**Canis lupus LAMB2 (Laminin subunit beta 2)**

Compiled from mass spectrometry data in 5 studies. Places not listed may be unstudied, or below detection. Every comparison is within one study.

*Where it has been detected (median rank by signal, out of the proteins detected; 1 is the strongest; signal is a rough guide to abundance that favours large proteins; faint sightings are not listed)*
mammary tumor; no. 140 of 2000 (1 study)
cerebrospinal fluid; no. 470 of 1000 (1 study)
endothelial colony-forming cells; no. 3600 of 7200 (1 study)

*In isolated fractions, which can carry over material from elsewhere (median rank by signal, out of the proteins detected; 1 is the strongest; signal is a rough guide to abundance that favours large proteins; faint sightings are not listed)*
cerebrospinal fluid, SEC fraction 4; no. 85 of 1100 (1 study)
MDCK cells, extracellular vesicles; no. 120 of 780 (1 study)
adipose-derived mesenchymal stem cells, culture medium; no. 130 of 770 (1 study)
cerebrospinal fluid, SEC fraction 5; no. 200 of 1200 (1 study)
cerebrospinal fluid, extracellular vesicles; no. 230 of 1300 (1 study)

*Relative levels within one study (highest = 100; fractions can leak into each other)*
fractions of cerebrospinal fluid: SEC fraction 4 100, extracellular vesicles 22, SEC fraction 5 15, whole 3, down to depleted of abundant proteins 2

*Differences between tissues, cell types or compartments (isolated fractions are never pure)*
pooled cerebrospinal fluid from dogs | SEC fraction 3 (EV-enriched) vs intact CSF | 6.8-fold higher (n=3)
pooled cerebrospinal fluid from dogs | SEC fraction 3 vs SEC fraction 4 | 6.1-fold lower (n=3)